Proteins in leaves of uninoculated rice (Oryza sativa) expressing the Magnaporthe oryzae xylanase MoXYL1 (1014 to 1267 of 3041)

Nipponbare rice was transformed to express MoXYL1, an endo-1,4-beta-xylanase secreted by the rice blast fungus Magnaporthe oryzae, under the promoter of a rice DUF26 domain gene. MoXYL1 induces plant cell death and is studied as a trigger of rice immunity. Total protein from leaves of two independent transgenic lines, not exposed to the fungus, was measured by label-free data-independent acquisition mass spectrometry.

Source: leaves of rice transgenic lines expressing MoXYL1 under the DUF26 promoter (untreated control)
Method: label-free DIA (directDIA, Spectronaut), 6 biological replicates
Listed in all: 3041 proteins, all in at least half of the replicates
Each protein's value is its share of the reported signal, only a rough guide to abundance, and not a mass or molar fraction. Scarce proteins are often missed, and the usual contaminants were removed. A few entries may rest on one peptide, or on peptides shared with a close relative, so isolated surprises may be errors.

rank,symbol,description,abundance (ppm)
1014,Cht11,Chitinase 11,120
1015,LOC_Os03g27970,Pre-mRNA-processing factor 17,120
1016,XAX1,"Beta-1,2-xylosyltransferease XAX1",120
1017,PYRD,"Dihydroorotate dehydrogenase (quinone), mitochondrial",120
1018,LOC_Os11g42660,"Leucine Rich Repeat family protein, expressed",120
1019,LOC_Os12g35040.1,"2,3-bisphosphoglycerate-independent phosphoglycerate mutase",120
1020,RBP-208,RNA-binding protein 208,120
1021,LOC_Os11g34720,Purple acid phosphatase,120
1022,LOC_Os10g31900,Splicing factor 3B subunit 4,120
1023,LOC_Os12g10320,Os12g0204500 protein,120
1024,LOC_Os12g07310,"Citrate binding protein, putative, expressed",120
1025,MTP3,Metal tolerance protein 3,120
1026,Os05g0557000,Large ribosomal subunit protein eL43y,120
1027,LOC_Os12g35570,"Tryptophan--tRNA ligase, cytoplasmic",120
1028,LOC_Os03g63380,Expressed protein,120
1029,LOC_Os03g27010,Expressed protein,120
1030,LOC_Os10g41960,Eukaryotic translation initiation factor 3 subunit B,110
1031,RAN1,GTP-binding nuclear protein Ran-1,110
1032,LOC_Os12g44020,Purple acid phosphatase,110
1033,Os02g0506500,Ubiquitin-like modifier-activating enzyme 5,110
1034,ACA5,"Calcium-transporting ATPase 5, plasma membrane-type",110
1035,SDH7,"Succinate dehydrogenase subunit 7, mitochondrial",110
1036,GRF11,Growth-regulating factor 11,110
1037,LOC_Os10g26050,methionine--tRNA ligase,110
1038,HOS58,Homeobox protein knotted-1-like 2,110
1039,PHT4;4,"Probable anion transporter 4, chloroplastic",110
1040,LOC_Os03g19250,4-coumarate--CoA ligase,110
1041,Os04g0499300,Eukaryotic translation initiation factor isoform 4G-1,110
1042,LOC_Os10g41470,60S ribosomal protein L27,110
1043,SSI2,"Stearoyl-[acyl-carrier-protein] 9-desaturase 2, chloroplastic",110
1044,RIBA1,"Probable bifunctional riboflavin biosynthesis protein RIBA 1, chloroplastic",110
1045,LOC_Os03g64110,Os03g0858400 protein,110
1046,UAM2,Probable inactive UDP-arabinopyranose mutase 2,110
1047,LOC_Os12g30540,ubiquitinyl hydrolase 1,110
1048,CBP3,Serine carboxypeptidase 3,110
1049,LOC_Os03g19990,"WD40-like Beta Propeller Repeat family protein, expressed",110
1050,PL10A,DEAD-box ATP-dependent RNA helicase 37,110
1051,SAPK6,Serine/threonine-protein kinase SAPK6,110
1052,LOC_Os03g19452,Expressed protein,110
1053,NTRB,Thioredoxin reductase NTRB,110
1054,CESA4,Cellulose synthase A catalytic subunit 4 [UDP-forming],110
1055,LOC_Os10g39930,"Cytochrome P450 family protein, expressed",110
1056,LOC_Os10g19880,"Large secreted protein, putative, expressed",110
1057,MDAR1,"Monodehydroascorbate reductase 1, peroxisomal",110
1058,LOC_Os03g17580,Large ribosomal subunit protein uL10c,110
1059,LOC_Os03g61050,"Defective in exine formation protein, putative, expressed",110
1060,LOC_Os03g13540,Purple acid phosphatase,110
1061,LOC_Os03g62780,Os03g0844900 protein,110
1062,CSLF6,Probable mixed-linked glucan synthase 6,110
1063,LOC_Os12g16200,Glutathione synthetase,110
1064,LOC_Os12g34380,Glutathione synthetase,110
1065,Os03g0158200,DEAD-box ATP-dependent RNA helicase 38,110
1066,LOC_Os03g29770,"EF hand family protein, expressed",110
1067,Os02g0149800,Probable protein phosphatase 2C 10,110
1068,Os10g0205200,Ubiquitin-fold modifier-conjugating enzyme 1,110
1069,Os06g0617800,"Ribose-phosphate pyrophosphokinase 2, chloroplastic",110
1070,CYP93G2,Cytochrome P450 93G2,110
1071,Os12g0434400,Putative leucine aminopeptidase 1,110
1072,LTP2-A,Non-specific lipid-transfer protein 2A,110
1073,PAS2B/PAS2A,Very-long-chain (3R)-3-hydroxyacyl-CoA dehydratase PASTICCINO 2B,110
1074,DHN1,Dehydrin DHN1,110
1075,APR1,"Probable 5'-adenylylsulfate reductase 1, chloroplastic",110
1076,LOC_Os03g26630,Os03g0383800 protein,110
1077,Os02g0209100,Coatomer subunit beta'-2,110
1078,IRL1,Plant intracellular Ras-group-related LRR protein 1,110
1079,LOC_Os03g50510,Threonine dehydratase,110
1080,LOC_Os03g59700,Peptidyl-prolyl cis-trans isomerase,110
1081,LOC_Os12g04990,Long-chain-fatty-acid--CoA ligase,110
1082,LOC_Os03g19890,"ETC complex I subunit conserved region family protein, expressed",110
1083,UEL-1,Probable UDP-arabinose 4-epimerase 1,110
1084,LOC_Os12g43520,"CbbY protein, putative, expressed",110
1085,Os09g0362500,Aminopeptidase M1-C,110
1086,LOC_Os03g11200,Os03g0210400 protein,110
1087,LOC_Os11g08100,Aspartic proteinase Asp1,110
1088,LOC_Os03g14530,"40S ribosomal protein S20, putative, expressed",110
1089,LOC_Os03g33580,"Mitotic checkpoint protein BUB3, putative, expressed",110
1090,LOC_Os03g57290,Cullin-4,110
1091,LOC_Os03g21550,Eukaryotic translation initiation factor 2 subunit beta,110
1092,ZIP8,Zinc transporter 8,110
1093,Os08g0433100,GDT1-like protein 5,110
1094,LOC_Os12g29550,Expressed protein,110
1095,RPL9,Large ribosomal subunit protein uL6,110
1096,PDF1B,"Peptide deformylase 1B, chloroplastic",110
1097,PIOX,Alpha-dioxygenase PIOX,110
1098,COI2,Coronatine-insensitive protein homolog 2,110
1099,LOC_Os03g63940,Os03g0856400 protein,110
1100,LOC_Os10g32830,"Kinase, pfkB family protein",110
1101,CSN6,COP9 signalosome complex subunit 6,110
1102,LOC_Os03g03470,Expressed protein,110
1103,OSK3,Serine/threonine protein kinase OSK3,110
1104,LOC_Os03g14030,Os03g0243900 protein,110
1105,PHT1-8,Probable inorganic phosphate transporter 1-8,100
1106,LOC_Os10g39440,"Hexose transporter, putative, expressed",100
1107,LOC_Os10g27220,Phospholipid-transporting ATPase,100
1108,LOC_Os12g40830,pyridoxal kinase,100
1109,Os06g0573600,Beta-galactosidase 9,100
1110,LOC_Os03g03830,"EF hand family protein, expressed",100
1111,PSD2,Phosphatidylserine decarboxylase proenzyme 2,100
1112,LOC_Os12g44230,"HIPL1 protein, putative, expressed",100
1113,LOC_Os10g37630,Os10g0520600 protein,100
1114,LOC_Os10g42870,Os10g0579600 protein,100
1115,LOC_Os11g35930,"Chalcone and stilbene synthases, N-terminal domain containing protein, expressed",100
1116,Os04g0682050,Anamorsin homolog 2,100
1117,BSL1,Serine/threonine-protein phosphatase BSL1 homolog,100
1118,Os07g0281700,Putative aldehyde oxidase-like protein,100
1119,Os01g0624000,Neutral ceramidase,100
1120,CML7,Probable calcium-binding protein CML7,100
1121,MURE,"UDP-N-acetylmuramoyl-L-alanyl-D-glutamate--2,6-diaminopimelate ligase MurE homolog, chloroplastic",100
1122,LOC_Os12g38110,"Importin-beta N-terminal domain containing protein, expressed",100
1123,RPL18,Large ribosomal subunit protein uL18c,100
1124,LOC_Os11g01490,"Outer membrane protein, OMP85 family protein",100
1125,IPP,Soluble inorganic pyrophosphatase,100
1126,ARD2,Acireductone dioxygenase 2,100
1127,DAPB1,"Probable 4-hydroxy-tetrahydrodipicolinate reductase 1, chloroplastic",100
1128,KIN14L,Kinesin-like protein KIN-14L,100
1129,CLPD1,"Chaperone protein ClpD1, chloroplastic",100
1130,MSBP2,Membrane steroid-binding protein 2,100
1131,CPK1,Calcium-dependent protein kinase 1,100
1132,LOC_Os03g27370,Phospholipase D,100
1133,LOC_Os12g43600,"Glycine-rich RNA-binding protein GRP1A, putative, expressed",100
1134,MPK2,Mitogen-activated protein kinase 2,100
1135,LOC_Os03g08360,3-ketoacyl-CoA synthase,100
1136,FCA,Flowering time control protein FCA,100
1137,LOC_Os12g31800,Os12g0502200 protein,100
1138,Os05g0539400,Beta-galactosidase 8,100
1139,LOC_Os11g39220,Acyl-coenzyme A oxidase,100
1140,LOC_Os12g35290,Conserved oligomeric Golgi complex subunit 8,100
1141,Os02g0774100,"Thioredoxin-like 3-1, chloroplastic",100
1142,LOC_Os11g44950,"Beta-D-xylosidase, putative, expressed",100
1143,AGPL3,"Glucose-1-phosphate adenylyltransferase large subunit 3, chloroplastic/amyloplastic",100
1144,LOC_Os12g38760,Purple acid phosphatase,100
1145,Os03g0131900,"Probable signal recognition particle 43 kDa protein, chloroplastic",100
1146,Os03g0215900,"Pentatricopeptide repeat-containing protein ATP4 homolog, chloroplastic",100
1147,ARP7,Actin-related protein 7,100
1148,LOC_Os03g39000,Inositol-1-monophosphatase,100
1149,LOC_Os03g17180,"ABC transporter family protein, putative, expressed",100
1150,EXPB3,Expansin-B3,100
1151,LOC_Os03g58470,"Linker histone H1 and H5 family protein, expressed",100
1152,LOC_Os03g50270,Expressed protein,100
1153,IRX14,"Probable beta-1,4-xylosyltransferase IRX14",99
1154,LOC_Os03g22880,Nucleolar protein 56,99
1155,LOC_Os03g61710,"Galactokinase, putative, expressed",99
1156,BSL2,Serine/threonine-protein phosphatase BSL2 homolog,99
1157,RCCR1,"Red chlorophyll catabolite reductase 1, chloroplastic",98
1158,ABH1,Nuclear cap-binding protein subunit 1,98
1159,Os01g0953600,Probable NADPH:quinone oxidoreductase 1,98
1160,LOC_Os10g31000,E2 ubiquitin-conjugating enzyme,98
1161,BP-73,SAP-like protein BP-73,98
1162,OSH45,Homeobox protein knotted-1-like 13,98
1163,LOC_Os03g11060,MFP1 attachment factor 1,98
1164,Os12g0405100,Zinc finger CCCH domain-containing protein 66,98
1165,LOC_Os11g33120,"Respiratory burst oxidase protein D, putative, expressed",97
1166,LOC_Os03g60870,Os03g0823700 protein,97
1167,Os08g0117300,Small ribosomal subunit protein uS15y,97
1168,LOC_Os10g40540,3-hydroxyisobutyryl-CoA hydrolase,97
1169,ISPD,"2-C-methyl-D-erythritol 4-phosphate cytidylyltransferase, chloroplastic",97
1170,Os01g0253300,Importin subunit alpha-1a,97
1171,ERDJ2,DnaJ protein ERDJ2,97
1172,LOC_Os11g03890,"Heterogeneous nuclear ribonucleoprotein, putative, expressed",97
1173,Os08g0109300,"Probable adenylate kinase 2, chloroplastic",96
1174,LOC_Os03g48140,"Unconventional myosin heavy chain, putative, expressed",96
1175,HDAC10,"Histone deacetylase 10, chloroplastic",96
1176,YSL6,Probable metal-nicotianamine transporter YSL6,96
1177,Os10g0503700,DEAD-box ATP-dependent RNA helicase 12,96
1178,LOC_Os10g28000,glutathione-disulfide reductase,96
1179,Os07g0689300,"Lon protease homolog, mitochondrial",95
1180,BGLU1,Beta-glucosidase 1,95
1181,LOC_Os11g06020,"Associated with HOX family protein, expressed",95
1182,HOS66,Homeobox protein knotted-1-like 3,94
1183,LOC_Os03g37970,60S ribosomal protein L13,94
1184,LOC_Os03g12030,3-ketoacyl-CoA synthase,94
1185,CESA6,Probable cellulose synthase A catalytic subunit 6 [UDP-forming],94
1186,LOC_Os03g51960,Os03g0729300 protein,94
1187,CSLH1,Cellulose synthase-like protein H1,94
1188,LOC_Os03g15740,"Calcium-binding EF hand family protein, putative, expressed",94
1189,LOC_Os11g43750,"Glycoside hydrolase family 28 protein, putative, expressed",94
1190,ABCG41,ABC transporter G family member 41,93
1191,LOC_Os12g06660,"Actin-7, putative, expressed",93
1192,LOC_Os03g59080,4-coumarate--CoA ligase,93
1193,LOC_Os03g15800,Os03g0264700 protein,93
1194,TUBB8,Tubulin beta-8 chain,93
1195,Os03g0162200/Os03g0743400,Probable histone H2A variant 1,93
1196,LOC_Os03g14590,"39 kDa EF-Hand containing protein, putative, expressed",92
1197,2ODD11,2-oxoglutarate-dependent dioxygenase 11,92
1198,LOC_Os12g29760,"Oxidoreductase, aldo/keto reductase family protein, expressed",92
1199,LOC_Os10g30750,"Appr-1-p processing enzyme family protein, putative, expressed",92
1200,LPR2,Multicopper oxidase LPR1 homolog 2,92
1201,Os09g0505700,"Ribulose-phosphate 3-epimerase, cytoplasmic isoform",92
1202,ZHD3,Zinc-finger homeodomain protein 3,92
1203,BASS2,"Probable sodium/metabolite cotransporter BASS2, chloroplastic",92
1204,CDKC-2,Cyclin-dependent kinase C-2,92
1205,Os03g0232800,Lecithin-cholesterol acyltransferase-like 1,92
1206,LOC_Os10g02630,Os10g0115600 protein,92
1207,LOC_Os03g50520,"Dynamin-related protein 1C, putative, expressed",92
1208,LOC_Os11g38650,Glycosyltransferase,92
1209,LOC_Os03g45710,Ferredoxin,92
1210,ROC2/ROC7/ROC1,Homeobox-leucine zipper protein ROC2,91
1211,LOC_Os03g04440,Expressed protein,91
1212,LOC_Os11g34360,"Lung seven transmembrane receptor family protein, expressed",91
1213,LOC_Os12g06640,Expressed protein,91
1214,LOC_Os12g38920,"Heparanase-like protein 2, putative, expressed",91
1215,LOC_Os03g03350,Os03g0124900 protein,91
1216,COPE1,Coatomer subunit epsilon-1,91
1217,PHOT1B,Phototropin-1B,91
1218,Os07g0190800,Thioredoxin H2-1,90
1219,UGD4,UDP-glucose 6-dehydrogenase 4,90
1220,LOC_Os12g06020,"Dcp1-like decapping family protein, expressed",90
1221,FAHD2,"Oxaloacetate tautomerase FAHD2, mitochondrial",90
1222,Os08g0205900,"Probable gamma-aminobutyrate transaminase 3, mitochondrial",90
1223,LOC_Os10g39620,"Ubiquitin family protein, expressed",90
1224,LOC_Os03g48710,Expressed protein,90
1225,LOC_Os10g36848,"Cytochrome P450 84A1, putative, expressed",90
1226,BSK1-2,Serine/threonine-protein kinase BSK1-2,90
1227,ERDJ3B,DnaJ protein ERDJ3B,89
1228,Os01g0911100,DEAD-box ATP-dependent RNA helicase 30,89
1229,LOC_Os03g47740,"Associated with HOX family protein, expressed",89
1230,IDI2,Methylthioribose-1-phosphate isomerase,89
1231,VDAC6,Mitochondrial outer membrane protein porin 6,89
1232,LOC_Os03g27190,"ICE-like protease p20 domain containing protein, expressed",89
1233,FACE1,CAAX prenyl protease 1 homolog,89
1234,LOC_Os11g11990,"NB-ARC domain containing protein, expressed",89
1235,LOC_Os11g39020,"ABC transporter family protein, expressed",89
1236,RGB1,Guanine nucleotide-binding protein subunit beta,89
1237,Os06g0665900,"Thioredoxin O, mitochondrial",88
1238,GRXS7,"Monothiol glutaredoxin-S7, chloroplastic",88
1239,PDIL2-2,Protein disulfide isomerase-like 2-2,88
1240,LOC_Os03g17710,Os03g0285900 protein,88
1241,LOC_Os03g18020,Os03g0289400 protein,88
1242,D14,Strigolactone esterase D14,88
1243,SUT1,Sucrose transport protein SUT1,88
1244,Os09g0529100,"Probable 6-phosphogluconolactonase 4, chloroplastic",88
1245,LOC_Os12g42210,"Protease Do-like 5, chloroplast, putative, expressed",87
1246,LOC_Os03g07150,Serine/threonine-protein phosphatase,87
1247,AMT1-1,Ammonium transporter 1 member 1,87
1248,Os12g0285500,Probable Ufm1-specific protease,87
1249,LOC_Os03g06720,Expressed protein,87
1250,LOC_Os03g38970,Expressed protein,87
1251,NCL2,Sodium/calcium exchanger NCL2,87
1252,LOC_Os03g18070,"Omega-3 fatty acid desaturase, chloroplast, putative, expressed",86
1253,LOC_Os11g14430,"RNA recognition motif family protein, expressed",86
1254,LOC_Os03g25970,"KH domain-containing protein, putative, expressed",86
1255,LOC_Os03g63950,Os03g0856500 protein,86
1256,Os02g0157700,"Translation factor GUF1 homolog, chloroplastic",86
1257,NAP1;2,Nucleosome assembly protein 1;2,86
1258,Os07g0570700,"Ribosome-recycling factor, chloroplastic",86
1259,LOC_Os03g59610,Os03g0810800 protein,86
1260,OBGC1,"Probable GTP-binding protein OBGC1, chloroplastic",86
1261,LOC_Os11g05860,"Harpin-induced protein 1 (Hin1), putative",86
1262,LOC_Os10g35220,"KH domain containing protein, expressed",86
1263,LOC_Os03g05812,Expressed protein,86
1264,CERK1,Chitin elicitor receptor kinase 1,86
1265,Y14A,RNA-binding protein Y14A,85
1266,GF14A,14-3-3-like protein GF14-A,85
1267,LOC_Os03g03949,Expressed protein,85